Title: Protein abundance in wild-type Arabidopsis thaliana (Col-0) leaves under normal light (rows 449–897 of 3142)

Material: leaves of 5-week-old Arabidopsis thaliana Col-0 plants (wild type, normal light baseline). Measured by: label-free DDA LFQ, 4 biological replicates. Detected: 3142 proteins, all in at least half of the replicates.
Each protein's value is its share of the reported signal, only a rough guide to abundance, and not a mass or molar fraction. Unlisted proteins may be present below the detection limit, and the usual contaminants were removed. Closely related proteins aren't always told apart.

VDAC2 (Mitochondrial outer membrane protein porin 2): 0.025%; CPN60B2 (Chaperonin 60 subunit beta 2, chloroplastic): 0.025%; PBP1 (PYK10-binding protein 1): 0.025%; LAP1 (Leucine aminopeptidase 1): 0.025%; PNP1 (Polyribonucleotide nucleotidyltransferase 1, chloroplastic): 0.025%; CP31B (RNA-binding protein CP31B, chloroplastic): 0.025%; RPL24 (Large ribosomal subunit protein uL24c): 0.024%; RPS2C (Small ribosomal subunit protein uS5x): 0.024%; GEP (Probable glutamyl endopeptidase, chloroplastic): 0.024%; SYT1 (Synaptotagmin-1): 0.024%; NIA2 (Nitrate reductase [NADH] 2): 0.024%; rps4 (Small ribosomal subunit protein uS4c): 0.024%; CPN10-2 (10 kDa chaperonin 2, chloroplastic): 0.024%; HOL1 (Thiocyanate methyltransferase 1): 0.024%; WIN1 (Acetylornithine aminotransferase, chloroplastic/mitochondrial): 0.024%; RPL6C/RPL6B (Large ribosomal subunit protein eL6x): 0.024%; At1g67280 (Probable lactoylglutathione lyase, chloroplastic): 0.024%; SBT1.4 (Subtilisin-like protease SBT1.4): 0.024%; PDIL2-1 (Protein disulfide-isomerase like 2-1): 0.024%; GSTU19 (Glutathione S-transferase U19): 0.024%; UBA1 (Ubiquitin-activating enzyme E1 1): 0.024%.
AT5G17710: 0.024%; AT5G62700: 0.024%; TGG3 (Putative myrosinase 3): 0.024%; THF1 (Protein THYLAKOID FORMATION 1, chloroplastic): 0.023%; PATL4 (Patellin-4): 0.023%; HHL1 (Protein HHL1, chloroplastic): 0.023%; JAL35 (Jacalin-related lectin 35): 0.023%; CORI3 (Cystine lyase CORI3): 0.023%; SAHH2 (Adenosylhomocysteinase 2): 0.023%; rpl16 (Large ribosomal subunit protein uL16c): 0.023%; At1g09620 (Leucine--tRNA ligase, cytoplasmic): 0.023%; CDC48A (Cell division control protein 48 homolog A): 0.023%; PAB2 (Polyadenylate-binding protein 2): 0.023%; rps11 (Small ribosomal subunit protein uS11c): 0.023%; DHS2 (Phospho-2-dehydro-3-deoxyheptonate aldolase 2, chloroplastic): 0.023%; At5g47190 (Large ribosomal subunit protein bL19cy): 0.023%; NUCL1 (Nucleolin 1): 0.023%; HCF173 (Protein HIGH CHLOROPHYLL FLUORESCENCE PHENOTYPE 173, chloroplastic): 0.023%; CAP1 (Cyclase-associated protein 1): 0.023%; At4g10320 (Isoleucine--tRNA ligase, cytoplasmic): 0.022%; VHA-C (V-type proton ATPase subunit C): 0.022%.
DGR2 (Protein DUF642 L-GALACTONO-1,4-LACTONE-RESPONSIVE GENE 2): 0.022%; PNSL5 (Photosynthetic NDH subunit of lumenal location 5, chloroplastic): 0.022%; At4g10480 (Nascent polypeptide-associated complex subunit alpha-like protein 4): 0.022%; FLA2 (Fasciclin-like arabinogalactan protein 2): 0.022%; MP3 (Probable steroid-binding protein 3): 0.022%; PRF2 (Profilin-2): 0.022%; At4g18810 (NAD(P)-binding Rossmann-fold superfamily protein): 0.022%; At5g05010 (Coatomer subunit delta): 0.022%; NTRC (NADPH-dependent thioredoxin reductase 3): 0.022%; accD (Acetyl-coenzyme A carboxylase carboxyl transferase subunit beta, chloroplastic): 0.022%; COR47 (Dehydrin COR47): 0.022%; AT5G44020: 0.022%; AT1G17100: 0.022%; PIP1-2 (Aquaporin PIP1-2): 0.022%; CAD9 (Probable cinnamyl alcohol dehydrogenase 9): 0.022%; At3g11710 (Lysine--tRNA ligase, cytoplasmic): 0.021%; RPS3AB (Small ribosomal subunit protein eS1y): 0.021%; RPL29 (Large ribosomal subunit protein uL29c): 0.021%; CRK2 (Cysteine-rich receptor-like protein kinase 2): 0.021%; PAP8 (Probable plastid-lipid-associated protein 8, chloroplastic): 0.021%; At4g22670 (FAM10 family protein At4g22670): 0.021%.
At2g44920 (Thylakoid lumenal 15 kDa protein 1, chloroplastic): 0.021%; NDPK3 (Nucleoside diphosphate kinase III, chloroplastic/mitochondrial): 0.021%; PURA (Adenylosuccinate synthetase, chloroplastic): 0.021%; ASP1 (Aspartate aminotransferase, mitochondrial): 0.021%; PHOT1 (Phototropin-1): 0.021%; CYP37 (Peptidyl-prolyl cis-trans isomerase CYP37, chloroplastic): 0.021%; AT1G15140: 0.021%; RPT6A/RPT6B (26S proteasome regulatory subunit 8 homolog A): 0.021%; ACO3 (Aconitate hydratase 3, mitochondrial): 0.02%; At1g03680 (Thioredoxin M1, chloroplastic): 0.02%; ALAAT1 (Alanine aminotransferase 1, mitochondrial): 0.02%; ML3 (MD-2-related lipid-recognition protein 3): 0.02%; At4g25835 (AAA-ATPase At4g25835): 0.02%; GPX6 (Probable phospholipid hydroperoxide glutathione peroxidase 6, mitochondrial): 0.02%; CCT8 (T-complex protein 1 subunit theta): 0.02%; HSP70-9 (Heat shock 70 kDa protein 9, mitochondrial): 0.02%; At2g21530 (At2g21530): 0.02%; At2g34460 (Uncharacterized protein At2g34460, chloroplastic): 0.02%; At5g40450 (Uncharacterized protein At5g40450): 0.02%; PBA1 (Proteasome subunit beta type-6): 0.02%; RPL18 (Large ribosomal subunit protein uL18c): 0.02%.
GSH1 (Glutamate--cysteine ligase, chloroplastic): 0.02%; CCT2 (T-complex protein 1 subunit beta): 0.02%; BGLU44 (Beta-glucosidase 44): 0.02%; At4g24830 (Argininosuccinate synthase, chloroplastic): 0.02%; At1g06690 (Uncharacterized oxidoreductase At1g06690, chloroplastic): 0.02%; PRF1 (Profilin-1): 0.02%; XYL1 (Alpha-xylosidase 1): 0.019%; At2g27680 (At2g27680/F15K20.22): 0.019%; MDAR2 (Monodehydroascorbate reductase 2): 0.019%; CPN60 (Chaperonin CPN60, mitochondrial): 0.019%; EIF4A1 (Eukaryotic initiation factor 4A-1): 0.019%; At1g09310 (T31J12.3 protein): 0.019%; At1g04420 (Aldo/keto reducatase family protein): 0.019%; SFGH (S-formylglutathione hydrolase): 0.019%; EBP1 (ERBB-3 BINDING PROTEIN 1): 0.019%; GWD3 (Phosphoglucan, water dikinase, chloroplastic): 0.019%; RPS15A (Small ribosomal subunit protein uS19u): 0.019%; SDH (Sorbitol dehydrogenase): 0.019%; AKRP (Ankyrin repeat domain-containing protein, chloroplastic): 0.019%, found in 3 of 4; CCD1 (Carotenoid 9,10(9',10')-cleavage dioxygenase 1): 0.019%; RPL14B (Large ribosomal subunit protein eL14y): 0.019%.
BGLU23 (Beta-glucosidase 23): 0.019%; At3g08030 (Uncharacterized protein At3g08030): 0.019%; At5g13850 (Nascent polypeptide-associated complex subunit alpha-like protein 3): 0.019%; DRT112 (Plastocyanin major isoform, chloroplastic): 0.019%; SEC31B (Protein transport protein SEC31 homolog B): 0.019%; APS1 (ATP sulfurylase 1, chloroplastic): 0.019%; TIC40 (Protein TIC 40, chloroplastic): 0.018%; ISPH (4-hydroxy-3-methylbut-2-enyl diphosphate reductase, chloroplastic): 0.018%; RPS15AA (Small ribosomal subunit protein uS8z/uS8w): 0.018%, found in 3 of 4; MTHFR2 (Methylenetetrahydrofolate reductase (NADH) 2): 0.018%; DHAD (Dihydroxy-acid dehydratase, chloroplastic): 0.018%; PHOT2 (Phototropin-2): 0.018%; PAB8 (Polyadenylate-binding protein 8): 0.018%; At2g30930 (Expressed protein): 0.018%; VHA-a3 (V-type proton ATPase subunit a3): 0.018%; At1g54500 (At1g54500/F20D21_31): 0.018%; At5g66530 (glucose-6-phosphate 1-epimerase): 0.018%; PI4KA1 (Phosphatidylinositol 4-kinase alpha 1): 0.018%; RPL31 (Large ribosomal subunit protein bL31c): 0.018%; FBA3 (Fructose-bisphosphate aldolase 3, chloroplastic): 0.018%; P23-1 (Co-chaperone protein p23-1): 0.018%.
AHA11 (ATPase 11, plasma membrane-type): 0.018%; PNSB2 (Photosynthetic NDH subunit of subcomplex B 2, chloroplastic): 0.018%; At3g63540 (Thylakoid lumenal 19 kDa protein, chloroplastic): 0.018%; APT1 (Adenine phosphoribosyltransferase 1, chloroplastic): 0.018%; CML27 (Probable calcium-binding protein CML27): 0.018%; At3g02730 (Thioredoxin F1, chloroplastic): 0.018%; At4g10300 ((S)-ureidoglycine aminohydrolase cupin domain-containing protein): 0.018%; EMB3003 (Dihydrolipoyllysine-residue acetyltransferase component 5 of pyruvate dehydrogenase complex, chloroplastic): 0.018%; LPA3 (Protein LPA3): 0.017%; LACS4 (Long chain acyl-CoA synthetase 4): 0.017%; KEA1 (K(+) efflux antiporter 1, chloroplastic): 0.017%; CPK21 (Calcium-dependent protein kinase 21): 0.017%; TIF3C1 (Eukaryotic translation initiation factor 3 subunit C): 0.017%; AKR2A (Ankyrin repeat domain-containing protein 2A): 0.017%; At1g49750 (At1g49750): 0.017%; FKBP16-4 (Peptidyl-prolyl cis-trans isomerase FKBP16-4, chloroplastic): 0.017%; RPS13 (Small ribosomal subunit protein uS13c): 0.017%; PSRP5 (Large ribosomal subunit protein cL37): 0.017%; RGGB (RGG repeats nuclear RNA binding protein B): 0.017%; PAB4 (Polyadenylate-binding protein 4): 0.017%; ALDH2C4 (Aldehyde dehydrogenase family 2 member C4): 0.017%.
ERD10 (Dehydrin ERD10): 0.017%; AT5G03880: 0.017%; At3g62120 (Proline--tRNA ligase, cytoplasmic): 0.017%; ALDH5F1 (Succinate-semialdehyde dehydrogenase, mitochondrial): 0.017%; PIP1-5 (Probable aquaporin PIP1-5): 0.017%; GLYR2 (Glyoxylate/succinic semialdehyde reductase 2, chloroplastic): 0.017%; ADK1 (Adenosine kinase 1): 0.017%; PBF1 (Proteasome subunit beta type-1): 0.017%; SSU1 (3-isopropylmalate dehydratase small subunit 1): 0.017%; RPS16-1 (Small ribosomal subunit protein bS16cy): 0.017%; CAO (Signal recognition particle 43 kDa protein, chloroplastic): 0.017%; At1g76160 (Pectinesterase, putative): 0.017%; At5g14260 (Uncharacterized protein At5g14260): 0.017%; PDIL1-4 (Protein disulfide isomerase-like 1-4): 0.016%; SS1 (Starch synthase 1, chloroplastic/amyloplastic): 0.016%; At2g19940 (Probable N-acetyl-gamma-glutamyl-phosphate reductase, chloroplastic): 0.016%; At4g38220 (N-acyl-aliphatic-L-amino acid amidohydrolase): 0.016%; EMB1467 (NADH dehydrogenase [ubiquinone] iron-sulfur protein 1, mitochondrial): 0.016%; ALB3 (Inner membrane protein ALBINO3, chloroplastic): 0.016%; At1g01080 (RNA-binding (RRM/RBD/RNP motifs) family protein): 0.016%; UGP1 (UTP--glucose-1-phosphate uridylyltransferase 1): 0.016%.
At1g04170 (protein-synthesizing GTPase): 0.016%; FLA7 (Fasciclin-like arabinogalactan protein 7): 0.016%; CCT3 (T-complex protein 1 subunit gamma): 0.016%; CLPP5 (ATP-dependent Clp protease proteolytic subunit 5, chloroplastic): 0.016%; POP2 (Gamma-aminobutyrate transaminase POP2, mitochondrial): 0.016%; PAC1 (Proteasome subunit alpha type-4-A): 0.016%; RABH1B/RABH1E (Ras-related protein RABH1b): 0.016%; RAF1.1 (Rubisco accumulation factor 1.1, chloroplastic): 0.016%; CCT4 (T-complex protein 1 subunit delta): 0.016%; At1g09640 (Probable elongation factor 1-gamma 1): 0.016%; CCT7 (T-complex protein 1 subunit eta): 0.016%; AOC2 (Allene oxide cyclase 2, chloroplastic): 0.016%; RPL13AB (Large ribosomal subunit protein uL13y): 0.016%; At5g35170 (Adenylate kinase 5, chloroplastic): 0.016%; SYNC1 (Asparagine--tRNA ligase, cytoplasmic 1): 0.016%; TRX3 (Thioredoxin H3): 0.016%; RPS27AC/RPS27AB/RPS27AA (Ubiquitin-ribosomal protein eS31x fusion protein): 0.015%; PATL3 (Patellin-3): 0.015%; ERD14 (Dehydrin ERD14): 0.015%; ANN1 (Annexin D1): 0.015%; PDIL1-2 (Protein disulfide isomerase-like 1-2): 0.015%.
ALDH10A8 (Aminoaldehyde dehydrogenase ALDH10A8, chloroplastic): 0.015%; ATS1 (Glycerol-3-phosphate acyltransferase, chloroplastic): 0.015%; FKBP19 (Peptidyl-prolyl cis-trans isomerase FKBP19, chloroplastic): 0.015%; RPS24A (Small ribosomal subunit protein eS24z): 0.015%; AT5G08050: 0.015%; ZDS1 (Zeta-carotene desaturase, chloroplastic/chromoplastic): 0.015%; atpH (ATP synthase subunit c, chloroplastic): 0.015%; At4g18440 (Adenylosuccinate lyase): 0.015%; PAP12 (Probable plastid-lipid-associated protein 12, chloroplastic): 0.015%; FKBP62 (Peptidyl-prolyl cis-trans isomerase FKBP62): 0.015%; PKP2 (Plastidial pyruvate kinase 2): 0.015%; APX3 (L-ascorbate peroxidase 3): 0.015%; At2g21390 (Coatomer subunit alpha-2): 0.015%; At2g32240 (At2g32240/F22D22.1): 0.015%; RPL7B (Large ribosomal subunit protein uL30y): 0.015%; AT2G30200: 0.015%; AER (NADPH-dependent oxidoreductase 2-alkenal reductase): 0.015%; RPL27C (Large ribosomal subunit protein eL27x): 0.015%; At1g51730 (Ubiquitin-conjugating enzyme family protein): 0.015%, found in 3 of 4; RPL5A (Large ribosomal subunit protein uL18z): 0.015%; At5g27470 (Serine--tRNA ligase, cytoplasmic): 0.015%.
MSR4 (Peptide methionine sulfoxide reductase A4, chloroplastic): 0.015%; PU1 (Pullulanase 1, chloroplastic): 0.015%; PPD6 (PsbP domain-containing protein 6, chloroplastic): 0.015%; NAD-ME1 (NAD-dependent malic enzyme 1, mitochondrial): 0.015%; TIF3B1 (Eukaryotic translation initiation factor 3 subunit B): 0.015%; AT3G44100: 0.015%; VLN2 (Villin-2): 0.015%; At1g58270 (Expressed protein): 0.015%; RAF1.2 (Rubisco accumulation factor 1.2, chloroplastic): 0.015%; psaD1 (Photosystem I reaction center subunit II-1, chloroplastic): 0.014%; COR15B (Protein COLD-REGULATED 15B, chloroplastic): 0.014%; FTSZ1 (Cell division protein FtsZ homolog 1, chloroplastic): 0.014%; EIF(ISO)4G1 (Eukaryotic translation initiation factor isoform 4G-1): 0.014%; RPT2A/RPT2B (26S proteasome regulatory subunit 4 homolog A): 0.014%; VIPP1 (Membrane-associated protein VIPP1, chloroplastic): 0.014%; At1g74260 (Probable phosphoribosylformylglycinamidine synthase, chloroplastic/mitochondrial): 0.014%; DIT2-1 (Dicarboxylate transporter 2.1, chloroplastic): 0.014%; TIF3F1 (Eukaryotic translation initiation factor 3 subunit F): 0.014%; BCAT3 (Branched-chain-amino-acid aminotransferase 3, chloroplastic): 0.014%; RPS7A (Small ribosomal subunit protein eS7z): 0.014%; GAMMACA2 (Gamma carbonic anhydrase 2, mitochondrial): 0.014%.
PAP13 (Probable plastid-lipid-associated protein 13, chloroplastic): 0.014%; LLP (Lectin-like protein): 0.014%; CAM6/CAM7 (Calmodulin-6): 0.014%; At5g24690 (Uncharacterized protein At5g24690): 0.014%; HSK (Homoserine kinase): 0.014%; FTSH8 (ATP-dependent zinc metalloprotease FTSH 8, chloroplastic): 0.014%; VHA-D (V-type proton ATPase subunit D): 0.014%; CLPR4 (ATP-dependent Clp protease proteolytic subunit-related protein 4, chloroplastic): 0.014%; PNSL1 (Photosynthetic NDH subunit of lumenal location 1, chloroplastic): 0.014%; THRRS (Threonine--tRNA ligase, mitochondrial 1): 0.014%; At3g47070 (Uncharacterized protein At3g47070): 0.014%; CCT1 (T-complex protein 1 subunit alpha): 0.014%; GDPDL3 (Glycerophosphodiester phosphodiesterase GDPDL3): 0.014%; AGP31 (Non-classical arabinogalactan protein 31): 0.014%; At1g50010 (Putative tubulin alpha-2/alpha-4 chain): 0.014%; At1g12230 (transaldolase): 0.014%; OVA6 (Proline--tRNA ligase, chloroplastic/mitochondrial): 0.014%; RPL22B (Large ribosomal subunit protein eL22z): 0.014%; E1 ALPHA (Pyruvate dehydrogenase E1 component subunit alpha-1, mitochondrial): 0.014%; NCL (Sodium/calcium exchanger NCL): 0.014%; VDE1 (Violaxanthin de-epoxidase, chloroplastic): 0.013%.
FTSZ2-1 (Cell division protein FtsZ homolog 2-1, chloroplastic): 0.013%; At2g44640 (Expressed protein): 0.013%; RPS7C (Small ribosomal subunit protein eS7x): 0.013%; BXL1 (Beta-D-xylosidase 1): 0.013%; FLA1 (Fasciclin-like arabinogalactan protein 1): 0.013%; At5g11420 (BIIDXI-like protein At5g11420): 0.013%; AT3G52500: 0.013%; CIP1 (COP1-interactive protein 1): 0.013%; PGM2 (Probable 2,3-bisphosphoglycerate-independent phosphoglycerate mutase 2): 0.013%; GSTF8 (Glutathione S-transferase F8, chloroplastic): 0.013%; DEK3 (DEK domain-containing chromatin-associated protein 3): 0.013%; XTH7 (Probable xyloglucan endotransglucosylase/hydrolase protein 7): 0.013%; Y3IP1 (Ycf3-interacting protein 1, chloroplastic): 0.013%; PAP4 (Probable plastid-lipid-associated protein 4, chloroplastic): 0.013%; TWN2 (Valine--tRNA ligase, mitochondrial 1): 0.013%; AIM1 (Peroxisomal fatty acid beta-oxidation multifunctional protein AIM1): 0.013%; OHP2 (Light-harvesting complex-like protein OHP2, chloroplastic): 0.013%; ACO2 (Aconitate hydratase 2, mitochondrial): 0.013%; FIB2/FIB1 (rRNA 2'-O-methyltransferase fibrillarin 2): 0.013%; BGLU18 (Beta-D-glucopyranosyl abscisate beta-glucosidase): 0.013%; SBP2 (Selenium-binding protein 2): 0.013%.
At2g35040 (MGS-like domain-containing protein): 0.013%; RP1 (Pyruvate, phosphate dikinase regulatory protein 1, chloroplastic): 0.013%; RNJ (Ribonuclease J): 0.013%; RPN11 (26S proteasome non-ATPase regulatory subunit 14 homolog): 0.013%; At2g31240 (Putative kinesin light chain): 0.013%; ICR2 (Interactor of constitutive active ROPs 2, chloroplastic): 0.013%; AT5G19820: 0.013%; PGIC (Glucose-6-phosphate isomerase, cytosolic): 0.013%; TSB1/TSB2 (Tryptophan synthase beta chain 1, chloroplastic): 0.013%; RPT5A/RPT5B (26S proteasome regulatory subunit 6A homolog A): 0.013%; CAD4 (Cinnamyl alcohol dehydrogenase 4): 0.013%; DVR (Divinyl chlorophyllide a 8-vinyl-reductase, chloroplastic): 0.013%; MAM1 (Methylthioalkylmalate synthase 1, chloroplastic): 0.013%; CBSX3 (CBS domain-containing protein CBSX3, mitochondrial): 0.012%; PSAO (Photosystem I subunit O): 0.012%; EIF2B (Eukaryotic translation initiation factor 2 subunit beta): 0.012%; AT1G74910: 0.012%; AT3G47800: 0.012%; At3g26450 (Major latex protein, putative): 0.012%; At5g20950 (Beta-D-glucan exohydrolase-like protein): 0.012%; At1g32220 (Uncharacterized protein At1g32220, chloroplastic): 0.012%.
RPL18AB (Large ribosomal subunit protein eL20y): 0.012%; RPP0B/RPP0A (Large ribosomal subunit protein uL10y): 0.012%; SBE2.2 (1,4-alpha-glucan-branching enzyme 2-2, chloroplastic/amyloplastic): 0.012%; PAP2 (Probable plastid-lipid-associated protein 2, chloroplastic): 0.012%; OEP163 (Outer envelope pore protein 16-3, chloroplastic/mitochondrial): 0.012%; DEGP1 (Protease Do-like 1, chloroplastic): 0.012%; VLN3 (Villin-3): 0.012%; APA1 (Aspartic proteinase A1): 0.012%; CLB (Calcium-dependent lipid-binding protein): 0.012%; CHLG (Chlorophyll synthase, chloroplastic): 0.012%; DRP1A (Phragmoplastin DRP1A): 0.012%; FKBP13 (Peptidyl-prolyl cis-trans isomerase FKBP13, chloroplastic): 0.012%; GDI2 (Guanosine nucleotide diphosphate dissociation inhibitor 2): 0.012%; GSH2 (Glutathione synthetase, chloroplastic): 0.012%; IMPL1 (Phosphatase IMPL1, chloroplastic): 0.012%; RPS20A (Small ribosomal subunit protein uS10z/uS10x): 0.012%; rps15 (Small ribosomal subunit protein uS15c): 0.012%; PLAT1 (PLAT domain-containing protein 1): 0.012%; SHM3 (Serine hydroxymethyltransferase 3, chloroplastic): 0.012%; NAP1;2 (Nucleosome assembly protein 1;2): 0.012%; HISN8 (Histidinol dehydrogenase, chloroplastic): 0.012%.
RPS11A/RPS11B (Small ribosomal subunit protein uS17z): 0.012%; REC1 (Protein REDUCED CHLOROPLAST COVERAGE 1): 0.012%; GGP1 (Gamma-glutamyl peptidase 1): 0.012%; PLAT2 (PLAT domain-containing protein 2): 0.012%; CLPP6 (ATP-dependent Clp protease proteolytic subunit 6, chloroplastic): 0.012%; RPT1A (26S proteasome regulatory subunit 7 homolog A): 0.012%; At3g24170 (Glutathione reductase, cytosolic): 0.012%; TL20.3 (Thylakoid lumenal protein TL20.3, chloroplastic): 0.012%; At5g13980 (Probable alpha-mannosidase At5g13980): 0.012%; At1g70820 (phosphoglucomutase (alpha-D-glucose-1,6-bisphosphate-dependent)): 0.012%; RPS14A (Small ribosomal subunit protein uS11z): 0.012%; At5g35970 (AT5G35970 protein): 0.012%; PMI1 (Protein PLASTID MOVEMENT IMPAIRED 1): 0.012%; ASN2 (Asparagine synthetase [glutamine-hydrolyzing] 2): 0.012%; GRF1 (14-3-3-like protein GF14 chi): 0.011%; AT5G37360: 0.011%; LIL3.1 (Light-harvesting complex-like protein 3 isotype 1, chloroplastic): 0.011%; DEGP2 (Protease Do-like 2, chloroplastic): 0.011%; RPN10 (26S proteasome non-ATPase regulatory subunit 4 homolog): 0.011%; LIL3.2 (Light-harvesting complex-like protein 3 isotype 2, chloroplastic): 0.011%; AT4G22010: 0.011%.
OOP (Organellar oligopeptidase A, chloroplastic/mitochondrial): 0.011%; COR15A (Protein COLD-REGULATED 15A, chloroplastic): 0.011%; LPD2 (Dihydrolipoyl dehydrogenase 2, chloroplastic): 0.011%; CPK3 (Calcium-dependent protein kinase 3): 0.011%; At1g56110 (Nucleolar protein 56): 0.011%; PGD2 (6-phosphogluconate dehydrogenase, decarboxylating 2): 0.011%; GPX1 (Phospholipid hydroperoxide glutathione peroxidase 1, chloroplastic): 0.011%; DHQS (3-dehydroquinate synthase, chloroplastic): 0.011%; PSB27-1 (Photosystem II repair protein PSB27-H1, chloroplastic): 0.011%; RPP2A (Large ribosomal subunit protein P2z): 0.011%; AT1G74730: 0.011%; At2g33210 (Chaperonin CPN60-like 1, mitochondrial): 0.011%; TUBB4 (Tubulin beta-4 chain): 0.011%; DAPF (Diaminopimelate epimerase, chloroplastic): 0.011%; PNSL4 (Photosynthetic NDH subunit of lumenal location 4, chloroplastic): 0.011%; At3g15590 (Pentatricopeptide repeat-containing protein At3g15590, mitochondrial): 0.011%; CAD7 (Cinnamyl alcohol dehydrogenase 7): 0.011%; UCR1-1/UCR1-2 (Cytochrome b-c1 complex subunit Rieske-1, mitochondrial): 0.011%; CLPR3 (ATP-dependent Clp protease proteolytic subunit-related protein 3, chloroplastic): 0.011%; At3g16530 (Lectin-like protein At3g16530): 0.011%; CHC1 (Clathrin heavy chain 1): 0.011%.
RGGA (RGG repeats nuclear RNA binding protein A): 0.011%; At5g13450 (ATP synthase subunit O, mitochondrial): 0.011%; CCT5 (T-complex protein 1 subunit epsilon): 0.011%; HPR2 (Glyoxylate/hydroxypyruvate reductase A HPR2): 0.011%; RPL13AA (Large ribosomal subunit protein uL13z): 0.011%; NAA15 (N-terminal acetyltransferase A complex auxiliary subunit NAA15): 0.011%; RABB1C (Ras-related protein RABB1c): 0.011%; AT5G36210: 0.011%; PPD1 (PsbP domain-containing protein 1, chloroplastic): 0.011%; PPC3-1.2 (Probable protein phosphatase 2C 20): 0.011%; GSTL3 (Glutathione S-transferase L3): 0.011%; NAD9 (NADH dehydrogenase [ubiquinone] iron-sulfur protein 3): 0.011%; At1g66430 (Probable fructokinase-6, chloroplastic): 0.011%; SBT1.7 (Subtilisin-like protease SBT1.7): 0.011%; FOLD2 (Bifunctional protein FolD 2): 0.011%; P5CSA (Delta-1-pyrroline-5-carboxylate synthase A): 0.011%; At3g49470 (Nascent polypeptide-associated complex subunit alpha-like protein 2): 0.011%; FUM1 (Fumarate hydratase 1, mitochondrial): 0.011%; RPS28A (Small ribosomal subunit protein eS28z/eS28y): 0.011%, found in 3 of 4; GRXS16 (Bifunctional monothiol glutaredoxin-S16, chloroplastic): 0.01%; AIR12 (Auxin-induced in root cultures protein 12): 0.01%.
PGDH3 (D-3-phosphoglycerate dehydrogenase 3, chloroplastic): 0.01%; HSP70-14 (Heat shock 70 kDa protein 14): 0.01%; AIG2B (Protein AIG2 B): 0.01%; rpl22 (Large ribosomal subunit protein uL22c): 0.01%; PAE7 (Pectin acetylesterase 7): 0.01%; HISN4 (Imidazole glycerol phosphate synthase hisHF, chloroplastic): 0.01%; EGY2 (Probable zinc metalloprotease EGY2, chloroplastic): 0.01%; SPP (Stromal processing peptidase, chloroplastic): 0.01%; PIFI (Protein POST-ILLUMINATION CHLOROPHYLL FLUORESCENCE INCREASE, chloroplastic): 0.01%; At3g55410 (2-oxoglutarate dehydrogenase, E1 subunit-like protein): 0.01%; NAD-ME2 (NAD-dependent malic enzyme 2, mitochondrial): 0.01%; RPS23B/RPS23A (Small ribosomal subunit protein uS12y): 0.01%; PIP1-3 (Aquaporin PIP1-3): 0.01%; RPS5A (Small ribosomal subunit protein uS7z): 0.01%; PDS (15-cis-phytoene desaturase, chloroplastic/chromoplastic): 0.01%; KPNB1 (Importin subunit beta-1): 0.01%; CGS1 (Cystathionine gamma-synthase 1, chloroplastic): 0.01%; TSN1 (Ribonuclease TUDOR 1): 0.01%; EMB1144 (Chorismate synthase, chloroplastic): 0.01%; At2g21960 (Expressed protein): 0.01%; RPL7AB (Large ribosomal subunit protein eL8y): 0.01%.
GATB (Glutamyl-tRNA(Gln) amidotransferase subunit B, chloroplastic/mitochondrial): 0.01%; OST48 (Dolichyl-diphosphooligosaccharide--protein glycosyltransferase 48 kDa subunit): 0.01%; At2g42690 (Phospholipase A1-IIdelta): 0.01%; HSP90-2 (Heat shock protein 90-2): 0.01%; PAG1 (Proteasome subunit alpha type-3): 0.01%; SQD1 (UDP-sulfoquinovose synthase, chloroplastic): 0.01%; AT1G56050: 0.01%; RPL22C (Large ribosomal subunit protein eL22y): 0.01%; At4g13780 (Methionine--tRNA ligase, cytoplasmic): 0.0099%; SOX (Sulfite oxidase): 0.0099%; RPS12A (Small ribosomal subunit protein eS12z): 0.0099%; RPS6A (Small ribosomal subunit protein eS6z): 0.0099%; DSP4 (Phosphoglucan phosphatase DSP4, chloroplastic): 0.0099%; THIC (Phosphomethylpyrimidine synthase, chloroplastic): 0.0099%; IMPA2 (Importin subunit alpha-2): 0.0099%; PPDK (Pyruvate, phosphate dikinase 1, chloroplastic): 0.0098%; PMM (Phosphomannomutase): 0.0098%; SPDSYN2 (Spermidine synthase 2): 0.0098%; At2g20360 (NADH dehydrogenase [ubiquinone] 1 alpha subcomplex subunit 9, mitochondrial): 0.0098%; CEQORH (Chloroplast envelope quinone oxidoreductase homolog): 0.0098%; PLGG1 (Plastidal glycolate/glycerate translocator 1, chloroplastic): 0.0097%.
PIP2-6 (Probable aquaporin PIP2-6): 0.0097%; RPL35 (Large ribosomal subunit protein bL35c): 0.0097%; RPL28C (Large ribosomal subunit protein eL28y): 0.0096%; AT3G63160: 0.0096%; SAL1 (3'(2'),5'-bisphosphate nucleotidase 1): 0.0096%; GLL23 (Inactive GDSL esterase/lipase-like protein 23): 0.0096%; GRF9 (14-3-3-like protein GF14 mu): 0.0095%; CBR1 (NADH--cytochrome b5 reductase 1): 0.0095%; MAP1B (Methionine aminopeptidase 1B, chloroplastic): 0.0095%; AT3G23700: 0.0095%; At1g18070 (T10F20.8 protein): 0.0095%; ASP2 (Aspartate aminotransferase, cytoplasmic isozyme 1): 0.0095%; PHT2-1 (Inorganic phosphate transporter 2-1, chloroplastic): 0.0094%; RABC1 (Ras-related protein RABC1): 0.0094%; At4g09670 (Uncharacterized oxidoreductase At4g09670): 0.0094%; At4g02580 (NADH dehydrogenase [ubiquinone] flavoprotein 2, mitochondrial): 0.0094%; AMC4 (Metacaspase-4): 0.0094%; LEC (Lectin-like protein LEC): 0.0094%; RPL13 (Large ribosomal subunit protein uL13c): 0.0094%; At5g53620 (DUF7725 domain-containing protein): 0.0093%, found in 3 of 4; GSTF2/GSTF3 (Glutathione S-transferase F2): 0.0093%.
At5g19140 ((thale cress) hypothetical protein): 0.0093%; At4g31530 (NAD(P)-binding domain-containing protein): 0.0093%; At4g22690 (Putative cytochrome P450 protein): 0.0093%; BFRUCT4 (Acid beta-fructofuranosidase 4, vacuolar): 0.0093%; HEMA2 (Glutamyl-tRNA reductase 2, chloroplastic): 0.0093%; RPS27A/RPS27B (Small ribosomal subunit protein eS27z): 0.0092%; RPL17 (Large ribosomal subunit protein bL17c): 0.0092%; rpl20 (Large ribosomal subunit protein bL20c): 0.0092%.